Proteins of laser-microdissected smooth muscle from mouse small intestine [1-241 of 964]

The smooth muscle layer of mouse small intestine was captured by laser microdissection from toluidine blue-stained frozen sections and analysed by label-free proteomics. This muscularis layer drives peristalsis and also contains enteric neurons, glia and connective tissue.

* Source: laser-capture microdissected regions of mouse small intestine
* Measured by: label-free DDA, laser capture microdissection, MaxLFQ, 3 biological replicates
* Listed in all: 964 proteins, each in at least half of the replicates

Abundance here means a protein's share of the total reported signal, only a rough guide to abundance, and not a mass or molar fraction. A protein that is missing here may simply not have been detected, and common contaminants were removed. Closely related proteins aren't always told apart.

* Acta2 Actin, aortic smooth muscle; 110000 ppm
* Myh11 Myosin-11; 64000 ppm
* Des Desmin; 46000 ppm
* Cltc Clathrin heavy chain 1; 27000 ppm
* H2bc7 Histone H2B type 1-F/J/L; 25000 ppm
* H2ac4 Histone H2A type 1-B; 24000 ppm
* H4c1 Histone H4; 24000 ppm
* Slc25a4 ADP/ATP translocase 1; 21000 ppm
* Flna Filamin-A; 21000 ppm
* Tpm1 Tropomyosin alpha-1 chain; 13000 ppm
* Cavin1 Caveolae-associated protein 1; 12000 ppm
* Mvp Major vault protein; 10000 ppm
* Tpm2 Tropomyosin beta chain; 9200 ppm
* Myl6 Myosin light polypeptide 6; 8600 ppm
* Tuba1a Tubulin alpha-1A chain; 8500 ppm
* Vwa5a von Willebrand factor A domain-containing protein 5A; 8500 ppm
* Cast Calpastatin; 7700 ppm
* Vim Vimentin; 7700 ppm
* Slmap Sarcolemmal membrane-associated protein; 6800 ppm
* Calm1 Calmodulin-1; 6400 ppm
* Mylk Myosin light chain kinase, smooth muscle; 6300 ppm
* Myl9 Myosin regulatory light polypeptide 9; 6200 ppm
* Atp5f1a ATP synthase F(1) complex subunit alpha, mitochondrial; 6100 ppm
* Synm Synemin; 5900 ppm
* Tuba1b Tubulin alpha-1B chain; 5300 ppm
* Slc25a5 ADP/ATP translocase 2; 5300 ppm
* Lgals2 Galectin-2; 4700 ppm
* Tln1 Talin-1; 4600 ppm
* H3c1 Histone H3.1; 4400 ppm
* Actn1 Alpha-actinin-1; 4400 ppm
* Atp5pb ATP synthase peripheral stalk subunit b, mitochondrial; 4100 ppm
* Tubb5 Tubulin beta-5 chain; 4000 ppm
* Hspa8 Heat shock cognate 71 kDa protein; 4000 ppm
* Vcl Vinculin; 3800 ppm
* Atp5mf ATP synthase F(0) complex subunit f, mitochondrial; 3800 ppm
* Ywhah 14-3-3 protein eta; 3700 ppm
* Smtn Smoothelin; 3700 ppm
* Dmd Dystrophin; 3600 ppm
* Atp5f1b ATP synthase F(1) complex catalytic subunit beta, mitochondrial; 3500 ppm
* Col1a1 Collagen alpha-1(I) chain; 3400 ppm
* Ywhag 14-3-3 protein gamma; 3200 ppm
* Lamc1 Laminin subunit gamma-1; 3200 ppm
* Eef1b Elongation factor 1-beta; 3200 ppm
* Col1a2 Collagen alpha-2(I) chain; 3100 ppm
* Flnc Filamin-C; 3100 ppm
* Hadha Trifunctional enzyme subunit alpha, mitochondrial; 3100 ppm
* Sptan1 Spectrin alpha chain, non-erythrocytic 1; 3000 ppm
* Actb Actin, cytoplasmic 1; 2900 ppm
* Col6a2 Collagen alpha-2(VI) chain; 2900 ppm
* Atp2a2 Sarcoplasmic/endoplasmic reticulum calcium ATPase 2; 2800 ppm
* Vdac3 Non-selective voltage-gated ion channel VDAC3; 2800 ppm
* Itga1 Integrin alpha-1; 2700 ppm
* Cse1l Exportin-2; 2700 ppm
* Vdac1 Non-selective voltage-gated ion channel VDAC1; 2600 ppm
* Col6a1 Collagen alpha-1(VI) chain; 2600 ppm
* Fn1 Fibronectin; 2500 ppm
* Chd4 Chromodomain-helicase-DNA-binding protein 4; 2400 ppm
* Tgm2 Protein-glutamine gamma-glutamyltransferase 2; 2300 ppm
* Mtco2 Cytochrome c oxidase subunit 2; 2100 ppm
* Ddost Dolichyl-diphosphooligosaccharide--protein glycosyltransferase 48 kDa subunit; 2100 ppm
* Dstn Destrin; 1900 ppm
* Aoc3 Amine oxidase [copper-containing] 3; 1800 ppm
* Hspa2 Heat shock-related 70 kDa protein 2; 1800 ppm
* Lamb2 Laminin subunit beta-2; 1800 ppm
* Synpo2 Synaptopodin-2; 1800 ppm
* Itgb1 Integrin beta-1; 1800 ppm
* Mki67 Proliferation marker protein Ki-67; 1800 ppm
* Irag1 Inositol 1,4,5-triphosphate receptor associated 1; 1800 ppm
* Canx Calnexin; 1800 ppm
* Rpl27 Large ribosomal subunit protein eL27; 1800 ppm
* Cope Coatomer subunit epsilon; 1700 ppm
* Lmna Prelamin-A/C; 1700 ppm
* Mep1b Meprin A subunit beta; 1700 ppm
* Myh9 Myosin-9; 1700 ppm
* Slc25a12 Electrogenic aspartate/glutamate antiporter SLC25A12, mitochondrial; 1600 ppm
* Cdc42bpb Serine/threonine-protein kinase MRCK beta; 1600 ppm
* Apmap Adipocyte plasma membrane-associated protein; 1600 ppm
* Cox4i1 Cytochrome c oxidase subunit 4 isoform 1, mitochondrial; 1600 ppm
* Plec Plectin; 1500 ppm
* Hyou1 Hypoxia up-regulated protein 1; 1500 ppm
* Rrbp1 Ribosome-binding protein 1; 1500 ppm
* Nid1 Nidogen-1; 1500 ppm
* Ehd2 EH domain-containing protein 2; 1400 ppm
* Krt19 Keratin, type I cytoskeletal 19; 1400 ppm
* Acaa2 3-ketoacyl-CoA thiolase, mitochondrial; 1400 ppm
* Hnrnpm Heterogeneous nuclear ribonucleoprotein M; 1400 ppm
* Maob Amine oxidase [flavin-containing] B; 1400 ppm
* Ppp1r12a Protein phosphatase 1 regulatory subunit 12A; 1400 ppm
* Atp2b4 Plasma membrane calcium-transporting ATPase 4; 1400 ppm
* Dlst Dihydrolipoyllysine-residue succinyltransferase component of 2-oxoglutarate dehydrogenase complex, mitochondrial; 1400 ppm
* Cyb5r3 NADH-cytochrome b5 reductase 3; 1400 ppm
* Sorbs1 Sorbin and SH3 domain-containing protein 1; 1400 ppm
* Acta1 Actin, alpha skeletal muscle; 1300 ppm
* Rplp2 Large ribosomal subunit protein P2; 1300 ppm
* Cspg4 Chondroitin sulfate proteoglycan 4; 1300 ppm
* Col4a2 Collagen alpha-2(IV) chain; 1300 ppm
* Prdx4 Peroxiredoxin-4; 1300 ppm
* Rtn4 Reticulon-4; 1300 ppm
* Itln1 Intelectin-1a; 1300 ppm
* Col12a1 Collagen alpha-1(XII) chain; 1300 ppm
* Tuba4a Tubulin alpha-4A chain; 1300 ppm
* Atp1a1 Sodium/potassium-transporting ATPase subunit alpha-1; 1300 ppm
* Lum Lumican; 1300 ppm
* Hspg2 Basement membrane-specific heparan sulfate proteoglycan core protein; 1300 ppm
* Rras Ras-related protein R-Ras; 1300 ppm
* Vdac2 Non-selective voltage-gated ion channel VDAC2; 1300 ppm
* Rap1a Ras-related protein Rap-1A; 1300 ppm
* Palld Palladin; 1300 ppm
* Ppp1r12b Protein phosphatase 1 regulatory subunit 12B; 1300 ppm
* Myof Myoferlin; 1200 ppm
* Rab7a Ras-related protein Rab-7a; 1200 ppm
* Cnn1 Calponin-1; 1200 ppm
* Lama5 Laminin subunit alpha-5; 1100 ppm
* Hspb1 Heat shock protein beta-1; 1100 ppm
* Phb1 Prohibitin 1; 1100 ppm
* Ilvbl 2-hydroxyacyl-CoA lyase 2; 1100 ppm, found in 2 of 3
* Lman2 Vesicular integral-membrane protein VIP36; 1100 ppm
* Rps9 Small ribosomal subunit protein uS4; 1100 ppm
* Cand1 Cullin-associated NEDD8-dissociated protein 1; 1100 ppm
* Hspa9 Stress-70 protein, mitochondrial; 1100 ppm
* Pgm5 Phosphoglucomutase-like protein 5; 1100 ppm
* Ckb Creatine kinase B-type; 1100 ppm
* Coro1c Coronin-1C; 1100 ppm
* Nptn Neuroplastin; 1100 ppm
* Itga5 Integrin alpha-5; 1100 ppm
* Svil Supervillin; 1100 ppm
* Myo6 Unconventional myosin-VI; 1100 ppm
* Plgrkt Plasminogen receptor (KT); 1100 ppm
* Mcam Cell surface glycoprotein MUC18; 1100 ppm
* Ywhaz 14-3-3 protein zeta/delta; 1000 ppm
* Acin1 Apoptotic chromatin condensation inducer in the nucleus; 1000 ppm
* Uqcrfs1 Cytochrome b-c1 complex subunit Rieske, mitochondrial; 1000 ppm
* Macroh2a1 Core histone macro-H2A.1; 1000 ppm
* Sfxn3 Sideroflexin-3; 1000 ppm
* Krt8 Keratin, type II cytoskeletal 8; 1000 ppm
* Atp5pf ATP synthase peripheral stalk subunit F6, mitochondrial; 980 ppm
* Plin3 Perilipin-3; 970 ppm
* Dync1h1 Cytoplasmic dynein 1 heavy chain 1; 970 ppm
* Slc25a3 Solute carrier family 25 member 3; 960 ppm
* Uqcr10 Cytochrome b-c1 complex subunit 9; 960 ppm
* Ndufa9 NADH dehydrogenase [ubiquinone] 1 alpha subcomplex subunit 9, mitochondrial; 940 ppm
* Ldb3 LIM domain-binding protein 3; 920 ppm
* Bgn Biglycan; 920 ppm
* Ndufb5 NADH dehydrogenase [ubiquinone] 1 beta subcomplex subunit 5, mitochondrial; 920 ppm
* Atp1b1 Sodium/potassium-transporting ATPase subunit beta-1; 920 ppm
* Ywhaq 14-3-3 protein theta; 920 ppm
* Ndufa13 NADH dehydrogenase [ubiquinone] 1 alpha subcomplex subunit 13; 920 ppm
* Alb Albumin; 910 ppm
* Bag2 BAG family molecular chaperone regulator 2; 910 ppm
* Hspa1b Heat shock 70 kDa protein 1B; 900 ppm
* Capzb F-actin-capping protein subunit beta; 900 ppm
* Anxa6 Annexin A6; 890 ppm
* Immt MICOS complex subunit Mic60; 890 ppm
* Phb2 Prohibitin-2; 890 ppm
* Lama2 Laminin subunit alpha-2; 880 ppm
* Tgfbi Transforming growth factor-beta-induced protein ig-h3; 880 ppm
* Atp5f1c ATP synthase F(1) complex subunit gamma, mitochondrial; 880 ppm
* Postn Periostin; 870 ppm
* Cyc1 Cytochrome c1, heme protein, mitochondrial; 870 ppm
* Cavin2 Caveolae-associated protein 2; 870 ppm
* Atp5mg ATP synthase F(0) complex subunit g, mitochondrial; 860 ppm
* Pfn1 Profilin-1; 850 ppm
* Rpl14 Large ribosomal subunit protein eL14; 850 ppm
* Tubb2b Tubulin beta-2B chain; 850 ppm
* Tubb4b Tubulin beta-4B chain; 850 ppm
* Rpl4 Large ribosomal subunit protein uL4; 840 ppm
* Plin4 Perilipin-4; 830 ppm
* Tomm22 Mitochondrial import receptor subunit TOM22 homolog; 820 ppm
* Ppp1cb Serine/threonine-protein phosphatase PP1-beta catalytic subunit; 810 ppm
* Iqgap1 Ras GTPase-activating-like protein IQGAP1; 810 ppm
* Myo1c Unconventional myosin-Ic; 800 ppm
* Hspa5 Endoplasmic reticulum chaperone BiP; 800 ppm
* Rpl7 Large ribosomal subunit protein uL30; 800 ppm
* Cldn3 Claudin-3; 800 ppm
* Emilin1 EMILIN-1; 800 ppm
* Eef1a1 Elongation factor 1-alpha 1; 790 ppm
* Sqor Sulfide:quinone oxidoreductase, mitochondrial; 780 ppm
* Sptbn1 Spectrin beta chain, non-erythrocytic 1; 780 ppm
* Rps4x Small ribosomal subunit protein eS4; 760 ppm
* Tnc Tenascin; 760 ppm
* Akap12 A-kinase anchor protein 12; 760 ppm
* Atp5me ATP synthase F(0) complex subunit e, mitochondrial; 750 ppm
* Mlec Malectin; 750 ppm
* Emc1 ER membrane protein complex subunit 1; 750 ppm
* Kank2 KN motif and ankyrin repeat domain-containing protein 2; 750 ppm
* Gnai2 Guanine nucleotide-binding protein G(i) subunit alpha-2; 750 ppm
* Dcn Decorin; 740 ppm
* Lama4 Laminin subunit alpha-4; 730 ppm
* Pygb Glycogen phosphorylase, brain form; 730 ppm
* Ndufb4 NADH dehydrogenase [ubiquinone] 1 beta subcomplex subunit 4; 720 ppm
* Nedd4 E3 ubiquitin-protein ligase NEDD4; 720 ppm
* Esyt1 Extended synaptotagmin-1; 720 ppm
* Sgcd Delta-sarcoglycan; 720 ppm
* Eln Elastin; 710 ppm
* Gapdh Glyceraldehyde-3-phosphate dehydrogenase; 710 ppm
* Rpn1 Dolichyl-diphosphooligosaccharide--protein glycosyltransferase subunit 1; 710 ppm
* Cept1 Choline/ethanolaminephosphotransferase 1; 710 ppm
* Ppp1r12c Protein phosphatase 1 regulatory subunit 12C; 700 ppm
* Letm1 Mitochondrial proton/calcium exchanger protein; 700 ppm
* H2ac20 Histone H2A type 2-C; 700 ppm
* Arf3 ADP-ribosylation factor 3; 700 ppm
* Eif3a Eukaryotic translation initiation factor 3 subunit A; 700 ppm
* Capza2 F-actin-capping protein subunit alpha-2; 690 ppm
* Rps16 Small ribosomal subunit protein uS9; 690 ppm
* Asph Aspartyl/asparaginyl beta-hydroxylase; 680 ppm
* Hba Hemoglobin subunit alpha; 680 ppm
* Cct2 T-complex protein 1 subunit beta; 680 ppm
* Vcp Transitional endoplasmic reticulum ATPase; 680 ppm
* Got2 Aspartate aminotransferase, mitochondrial; 680 ppm
* P06344 H-2 class II histocompatibility antigen, A-U beta chain; 670 ppm
* Pdlim7 PDZ and LIM domain protein 7; 670 ppm
* Hnrnpu Heterogeneous nuclear ribonucleoprotein U; 670 ppm
* Apoa1 Apolipoprotein A-I; 670 ppm
* Slc25a11 Mitochondrial 2-oxoglutarate/malate carrier protein; 660 ppm
* Ndufc2 NADH dehydrogenase [ubiquinone] 1 subunit C2; 660 ppm
* Dhx9 ATP-dependent RNA helicase A; 650 ppm
* Pdhb Pyruvate dehydrogenase E1 component subunit beta, mitochondrial; 650 ppm
* Tubb6 Tubulin beta-6 chain; 650 ppm
* Mttp Microsomal triglyceride transfer protein large subunit; 650 ppm
* Dlat Dihydrolipoyllysine-residue acetyltransferase component of pyruvate dehydrogenase complex, mitochondrial; 650 ppm
* Pdlim1 PDZ and LIM domain protein 1; 640 ppm
* Cpt1a Carnitine O-palmitoyltransferase 1, liver isoform; 640 ppm
* Tmed2 Transmembrane emp24 domain-containing protein 2; 640 ppm
* Lpp Lipoma-preferred partner homolog; 640 ppm
* Prdx2 Peroxiredoxin-2; 630 ppm
* Bdh1 D-beta-hydroxybutyrate dehydrogenase, mitochondrial; 620 ppm
* Hsp90ab1 Heat shock protein HSP 90-beta; 620 ppm
* Lmnb1 Lamin-B1; 620 ppm
* Atp1b3 Sodium/potassium-transporting ATPase subunit beta-3; 610 ppm
* Cox7a2 Cytochrome c oxidase subunit 7A2, mitochondrial; 610 ppm
* Rplp0 Large ribosomal subunit protein uL10; 610 ppm
* Myl12b Myosin regulatory light chain 12B; 600 ppm
* Camk2d Calcium/calmodulin-dependent protein kinase type II subunit delta; 600 ppm
* Hsp90b1 Endoplasmin; 600 ppm
* Lman1 Protein ERGIC-53; 600 ppm
* Atp5mk ATP synthase F(0) complex subunit k, mitochondrial; 600 ppm
* Tgfb1i1 Transforming growth factor beta-1-induced transcript 1 protein; 600 ppm
* Cav1 Caveolin-1; 600 ppm
* Ndufs3 NADH dehydrogenase [ubiquinone] iron-sulfur protein 3, mitochondrial; 590 ppm
* Samm50 Sorting and assembly machinery component 50 homolog; 590 ppm
* Pdlim3 PDZ and LIM domain protein 3; 590 ppm

Smooth muscle contractile and cytoskeletal proteins dominate: smooth muscle actin, myosin-11, desmin, filamin-A, tropomyosins, myosin light chain kinase, smoothelin and synemin. Collagens and laminin reflect the surrounding connective tissue and basement membranes. Galectin-2, an epithelial protein, suggests minor carry-over of mucosa.